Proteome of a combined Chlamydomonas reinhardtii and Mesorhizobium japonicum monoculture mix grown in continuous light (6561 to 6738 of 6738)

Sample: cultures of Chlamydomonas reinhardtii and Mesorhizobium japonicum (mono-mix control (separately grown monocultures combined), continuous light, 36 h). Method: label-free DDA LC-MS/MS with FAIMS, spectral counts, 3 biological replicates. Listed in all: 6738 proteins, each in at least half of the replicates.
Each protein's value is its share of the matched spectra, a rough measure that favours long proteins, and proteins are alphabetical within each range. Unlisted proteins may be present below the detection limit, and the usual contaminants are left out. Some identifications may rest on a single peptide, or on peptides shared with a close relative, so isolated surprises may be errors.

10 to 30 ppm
id	protein	organism
CHLRE_01g000500v5	Nucleotide-diphospho-sugar transferase domain-containing protein	Chlamydomonas reinhardtii
CHLRE_01g009950v5	Uncharacterized protein	Chlamydomonas reinhardtii
CHLRE_01g033150v5	Coenzyme Q-binding protein COQ10 START domain-containing protein	Chlamydomonas reinhardtii
CHLRE_01g035100v5	phosphoribosylaminoimidazole carboxylase	Chlamydomonas reinhardtii
CHLRE_02g076550v5	Uncharacterized protein	Chlamydomonas reinhardtii
CHLRE_02g078550v5	Trichohyalin-plectin-homology domain-containing protein	Chlamydomonas reinhardtii
CHLRE_02g078831v5	CSD domain-containing protein	Chlamydomonas reinhardtii
CHLRE_02g081500v5	Uncharacterized protein	Chlamydomonas reinhardtii
CHLRE_02g087100v5	Uncharacterized protein	Chlamydomonas reinhardtii
CHLRE_02g088800v5	RRM domain-containing protein	Chlamydomonas reinhardtii
CHLRE_02g089500v5	Hydroxyproline-rich glycoprotein	Chlamydomonas reinhardtii
CHLRE_02g095850v5	RRP15-like protein	Chlamydomonas reinhardtii
CHLRE_02g102400v5	DNA-directed RNA polymerase subunit	Chlamydomonas reinhardtii
CHLRE_02g106200v5	Sugar phosphate transporter domain-containing protein	Chlamydomonas reinhardtii
CHLRE_02g106950v5	Glycosyltransferase 2-like domain-containing protein	Chlamydomonas reinhardtii
CHLRE_03g149450v5	CASTOR/POLLUX/SYM8 ion channel conserved domain-containing protein	Chlamydomonas reinhardtii
CHLRE_03g155600v5	Uncharacterized protein	Chlamydomonas reinhardtii
CHLRE_03g155800v5	S1-like domain-containing protein	Chlamydomonas reinhardtii
CHLRE_03g157950v5	Uncharacterized protein	Chlamydomonas reinhardtii
CHLRE_03g159400v5	THIF-type NAD/FAD binding fold domain-containing protein	Chlamydomonas reinhardtii
CHLRE_03g164300v5	Uncharacterized protein	Chlamydomonas reinhardtii
CHLRE_03g167924v5	Very-long-chain (3R)-3-hydroxyacyl-CoA dehydratase	Chlamydomonas reinhardtii
CHLRE_03g168200v5	Cilia- and flagella-associated protein 69 ARM repeats domain-containing protein	Chlamydomonas reinhardtii
CHLRE_03g170428v5	Uncharacterized protein	Chlamydomonas reinhardtii
CHLRE_03g171179v5	Gfd2/YDR514C-like C-terminal domain-containing protein	Chlamydomonas reinhardtii
CHLRE_03g171250v5	Uncharacterized protein	Chlamydomonas reinhardtii
CHLRE_03g178500v5	Uncharacterized protein	Chlamydomonas reinhardtii
CHLRE_03g185650v5	Cilia- and flagella-associated protein 251	Chlamydomonas reinhardtii
CHLRE_03g187650v5	Vitamin B6 photo-protection and homoeostasis-domain-containing protein	Chlamydomonas reinhardtii
CHLRE_03g188200v5	Ribosomal RNA-processing protein 42	Chlamydomonas reinhardtii
CHLRE_03g189050v5	Glycoprotein endo-alpha-1,2-mannosidase-like protein	Chlamydomonas reinhardtii
CHLRE_03g189350v5	DUF7148 domain-containing protein	Chlamydomonas reinhardtii
CHLRE_03g196150v5	Uncharacterized protein	Chlamydomonas reinhardtii
CHLRE_03g200350v5	Methyltransferase type 11 domain-containing protein	Chlamydomonas reinhardtii
CHLRE_03g203351v5	Uncharacterized protein	Chlamydomonas reinhardtii
CHLRE_03g207041v5	Serine aminopeptidase S33 domain-containing protein	Chlamydomonas reinhardtii
CHLRE_04g224600v5	BHLH domain-containing protein	Chlamydomonas reinhardtii
CHLRE_04g225700v5	Mediator complex subunit 8	Chlamydomonas reinhardtii
CHLRE_05g237050v5	Uncharacterized protein	Chlamydomonas reinhardtii
CHLRE_05g243550v5	Uncharacterized protein	Chlamydomonas reinhardtii
CHLRE_05g244550v5	Protein kinase domain-containing protein	Chlamydomonas reinhardtii
CHLRE_05g247150v5	Uncharacterized protein	Chlamydomonas reinhardtii
CHLRE_06g256400v5	Uncharacterized protein	Chlamydomonas reinhardtii
CHLRE_06g267850v5	Phospholipid scramblase	Chlamydomonas reinhardtii
CHLRE_06g272750v5	Uncharacterized protein	Chlamydomonas reinhardtii
CHLRE_06g278094v5	EGF-like domain-containing protein	Chlamydomonas reinhardtii
CHLRE_06g278237v5	Uncharacterized protein	Chlamydomonas reinhardtii
CHLRE_06g278263v5	AB hydrolase-1 domain-containing protein	Chlamydomonas reinhardtii
CHLRE_06g282251v5	MYND-type domain-containing protein	Chlamydomonas reinhardtii
CHLRE_06g285850v5	Uncharacterized protein	Chlamydomonas reinhardtii
CHLRE_06g294700v5	PLAT domain-containing protein	Chlamydomonas reinhardtii
CHLRE_06g298850v5	Uncharacterized protein	Chlamydomonas reinhardtii
CHLRE_06g301150v5	Uncharacterized protein	Chlamydomonas reinhardtii
CHLRE_06g305900v5	Sugar phosphate transporter domain-containing protein	Chlamydomonas reinhardtii
CHLRE_06g307800v5	Apple domain-containing protein	Chlamydomonas reinhardtii
CHLRE_07g312750v5	Uncharacterized protein	Chlamydomonas reinhardtii
CHLRE_07g318551v5	Guanylate cyclase domain-containing protein	Chlamydomonas reinhardtii
CHLRE_07g319000v5	Uncharacterized protein	Chlamydomonas reinhardtii
CHLRE_07g322450v5	Histone-lysine N-methyltransferase	Chlamydomonas reinhardtii
CHLRE_07g332550v5	Uncharacterized protein	Chlamydomonas reinhardtii
CHLRE_07g346100v5	Endonuclease V	Chlamydomonas reinhardtii
CHLRE_07g348100v5	Uncharacterized protein	Chlamydomonas reinhardtii
CHLRE_07g354550v5	N-acetyltransferase domain-containing protein	Chlamydomonas reinhardtii
CHLRE_08g374300v5	Ataxin-10 domain-containing protein	Chlamydomonas reinhardtii
CHLRE_09g389900v5	K Homology domain-containing protein	Chlamydomonas reinhardtii
CHLRE_09g394584v5	Ribosomal RNA small subunit methyltransferase G	Chlamydomonas reinhardtii
CHLRE_09g394800v5	ADP/ATP translocase	Chlamydomonas reinhardtii
CHLRE_09g400775v5	Core domain-containing protein	Chlamydomonas reinhardtii
CHLRE_09g401293v5	STAS domain-containing protein	Chlamydomonas reinhardtii
CHLRE_09g401478v5	Ubiquinone biosynthesis protein	Chlamydomonas reinhardtii
CHLRE_09g401738v5	Magnesium-dependent phosphatase-1	Chlamydomonas reinhardtii
CHLRE_09g404200v5	Uncharacterized protein	Chlamydomonas reinhardtii
CHLRE_09g409750v5	Vacuolar cation/proton exchanger	Chlamydomonas reinhardtii
CHLRE_09g410750v5	Ferredoxin--nitrite reductase, chloroplastic	Chlamydomonas reinhardtii
CHLRE_09g416950v5	MAP kinase phosphatase 1	Chlamydomonas reinhardtii
CHLRE_10g417750v5	Patatin	Chlamydomonas reinhardtii
CHLRE_10g425450v5	Amine oxidase domain-containing protein	Chlamydomonas reinhardtii
CHLRE_10g431650v5	NAD(+) kinase	Chlamydomonas reinhardtii
CHLRE_10g434600v5	Ion transport domain-containing protein	Chlamydomonas reinhardtii
CHLRE_10g437350v5	EF-hand domain-containing protein	Chlamydomonas reinhardtii
CHLRE_10g441350v5	Uncharacterized protein	Chlamydomonas reinhardtii
CHLRE_10g442650v5	DNA helicase	Chlamydomonas reinhardtii
CHLRE_10g443000v5	Uncharacterized protein	Chlamydomonas reinhardtii
CHLRE_11g467666v5	Glycosyl transferase CAP10 domain-containing protein	Chlamydomonas reinhardtii
CHLRE_11g482200v5	Cilia- and flagella-associated protein 299	Chlamydomonas reinhardtii
CHLRE_12g488550v5	Methyltransferase FkbM domain-containing protein	Chlamydomonas reinhardtii
CHLRE_12g496150v5	AAA+ ATPase domain-containing protein	Chlamydomonas reinhardtii
CHLRE_12g514600v5	Uncharacterized protein	Chlamydomonas reinhardtii
CHLRE_12g521300v5	Uncharacterized protein	Chlamydomonas reinhardtii
CHLRE_12g522200v5	Uncharacterized protein	Chlamydomonas reinhardtii
CHLRE_12g522250v5	Dynamin N-terminal domain-containing protein	Chlamydomonas reinhardtii
CHLRE_12g530100v5	Acid phosphatase/vanadium-dependent haloperoxidase-related protein	Chlamydomonas reinhardtii
CHLRE_12g538350v5	ferroxidase	Chlamydomonas reinhardtii
CHLRE_12g542450v5	RNA helicase	Chlamydomonas reinhardtii
CHLRE_12g548250v5	FHA domain-containing protein	Chlamydomonas reinhardtii
CHLRE_12g548550v5	Uncharacterized protein	Chlamydomonas reinhardtii
CHLRE_12g549950v5	Vesicle transport protein	Chlamydomonas reinhardtii
CHLRE_12g550900v5	SSD domain-containing protein	Chlamydomonas reinhardtii
CHLRE_12g551000v5	Uncharacterized protein	Chlamydomonas reinhardtii
CHLRE_12g552300v5	C-type lectin domain-containing protein	Chlamydomonas reinhardtii
CHLRE_12g552550v5	Uncharacterized protein	Chlamydomonas reinhardtii
CHLRE_12g552900v5	Uncharacterized protein	Chlamydomonas reinhardtii
CHLRE_12g553800v5	Uncharacterized protein	Chlamydomonas reinhardtii
CHLRE_12g557900v5	EXPERA domain-containing protein	Chlamydomonas reinhardtii
CHLRE_12g559350v5	Oxidoreductase	Chlamydomonas reinhardtii
CHLRE_12g559950v5	2Fe-2S ferredoxin	Chlamydomonas reinhardtii
CHLRE_12g561200v5	Coatomer subunit zeta	Chlamydomonas reinhardtii
CHLRE_13g562400v5	TF-B3 domain-containing protein	Chlamydomonas reinhardtii
CHLRE_13g562475v5	Uncharacterized protein	Chlamydomonas reinhardtii
CHLRE_13g574200v5	Poly(A) RNA polymerase mitochondrial-like central palm domain-containing protein	Chlamydomonas reinhardtii
CHLRE_13g580050v5	AAA+ ATPase domain-containing protein	Chlamydomonas reinhardtii
CHLRE_13g580650v5	Serine/threonine-protein phosphatase 2A activator	Chlamydomonas reinhardtii
CHLRE_13g590700v5	DUF155 domain-containing protein	Chlamydomonas reinhardtii
CHLRE_14g608700v5	Aminotransferase class I/classII large domain-containing protein	Chlamydomonas reinhardtii
CHLRE_14g611100v5	Uncharacterized protein	Chlamydomonas reinhardtii
CHLRE_14g611400v5	Uncharacterized protein	Chlamydomonas reinhardtii
CHLRE_14g618200v5	Uncharacterized protein	Chlamydomonas reinhardtii
CHLRE_14g630811v5	Uncharacterized protein	Chlamydomonas reinhardtii
CHLRE_15g640350v5	RAP domain-containing protein	Chlamydomonas reinhardtii
CHLRE_15g640450v5	RAP domain-containing protein	Chlamydomonas reinhardtii
CHLRE_16g661700v5	DUF3456 domain-containing protein	Chlamydomonas reinhardtii
CHLRE_16g662000v5	ATP-dependent RNA helicase	Chlamydomonas reinhardtii
CHLRE_16g668550v5	FYVE-type domain-containing protein	Chlamydomonas reinhardtii
CHLRE_16g673505v5	Uncharacterized protein	Chlamydomonas reinhardtii
CHLRE_16g674350v5	Uncharacterized protein	Chlamydomonas reinhardtii
CHLRE_16g674515v5	Uncharacterized protein	Chlamydomonas reinhardtii
CHLRE_16g678452v5	Uncharacterized protein	Chlamydomonas reinhardtii
CHLRE_16g683707v5	Uncharacterized protein	Chlamydomonas reinhardtii
CHLRE_16g695900v5	Uncharacterized protein	Chlamydomonas reinhardtii
CHLRE_17g696550v5	Uncharacterized protein	Chlamydomonas reinhardtii
CHLRE_17g697624v5	Uncharacterized protein	Chlamydomonas reinhardtii
CHLRE_17g718300v5	Uncharacterized protein	Chlamydomonas reinhardtii
CHLRE_17g725050v5	Ubiquitin-like domain-containing protein	Chlamydomonas reinhardtii
CHLRE_17g726300v5	Uncharacterized protein	Chlamydomonas reinhardtii
CHLRE_17g741800v5	Uncharacterized protein	Chlamydomonas reinhardtii
CHLRE_17g742100v5	Uncharacterized protein	Chlamydomonas reinhardtii
CHLRE_17g743947v5	Uncharacterized protein	Chlamydomonas reinhardtii
CHLRE_18g749347v5	Multiple myeloma tumor-associated protein 2-like N-terminal domain-containing protein	Chlamydomonas reinhardtii
CHLRE_18g749697v5	Fucosyltransferase	Chlamydomonas reinhardtii
CHLRE_19g750247v5	NnrU domain-containing protein	Chlamydomonas reinhardtii
CHLRE_24g755747v5	Uncharacterized protein	Chlamydomonas reinhardtii
cmk	Cytidylate kinase	Mesorhizobium japonicum
glnE	Bifunctional glutamine synthetase adenylyltransferase/adenylyl-removing enzyme	Mesorhizobium japonicum
ihfA	Integration host factor subunit alpha	Mesorhizobium japonicum
ODA1	Outer dynein arm protein 1	Chlamydomonas reinhardtii
ribH2	6,7-dimethyl-8-ribityllumazine synthase 2	Mesorhizobium japonicum
WP_010909360.1	TatD family hydrolase	Mesorhizobium japonicum
WP_010909883.1	ATP-binding protein	Mesorhizobium japonicum
WP_010910299.1	alpha/beta hydrolase	Mesorhizobium japonicum
WP_010910317.1	SDR family oxidoreductase	Mesorhizobium japonicum
WP_010911169.1	isocitrate lyase/phosphoenolpyruvate mutase family protein	Mesorhizobium japonicum
WP_010911180.1	alpha/beta hydrolase-fold protein	Mesorhizobium japonicum
WP_010911220.1	invasion-associated locus B family protein	Mesorhizobium japonicum
WP_010911251.1	serine hydrolase	Mesorhizobium japonicum
WP_010911921.1	potassium/proton antiporter	Mesorhizobium japonicum
WP_010911925.1	SGNH/GDSL hydrolase family protein	Mesorhizobium japonicum
WP_010912119.1	GNAT family N-acetyltransferase	Mesorhizobium japonicum
WP_010912173.1	MOSC domain-containing protein	Mesorhizobium japonicum
WP_010912239.1	FAD-binding oxidoreductase	Mesorhizobium japonicum
WP_010912777.1	hypothetical protein	Mesorhizobium japonicum
WP_010912933.1	double-strand break repair protein AddB	Mesorhizobium japonicum
WP_010913370.1	Hsp70 family protein	Mesorhizobium japonicum
WP_010914355.1	type II secretion system major pseudopilin GspG	Mesorhizobium japonicum
WP_010915865.1	Xaa-Pro peptidase family protein	Mesorhizobium japonicum
WP_010915967.1	hypothetical protein	Mesorhizobium japonicum
WP_010916135.1	DUF2384 domain-containing protein	Mesorhizobium japonicum
WP_044548378.1	lysozyme inhibitor LprI family protein	Mesorhizobium japonicum
WP_044548644.1	aminomethyltransferase family protein	Mesorhizobium japonicum
WP_044549650.1	DeoR/GlpR family DNA-binding transcription regulator	Mesorhizobium japonicum
WP_044550114.1	TIGR02117 family protein	Mesorhizobium japonicum
WP_044550269.1	sugar ABC transporter permease	Mesorhizobium japonicum
WP_044550697.1	FAD-dependent monooxygenase	Mesorhizobium japonicum
WP_044550980.1	hypothetical protein	Mesorhizobium japonicum
WP_044551517.1	hypothetical protein	Mesorhizobium japonicum
WP_244420621.1	type II and III secretion system protein family protein	Mesorhizobium japonicum
WP_244420630.1	helix-turn-helix domain-containing protein	Mesorhizobium japonicum
WP_244420783.1	flagellar motor switch protein FliM	Mesorhizobium japonicum
WP_244420785.1	hypothetical protein	Mesorhizobium japonicum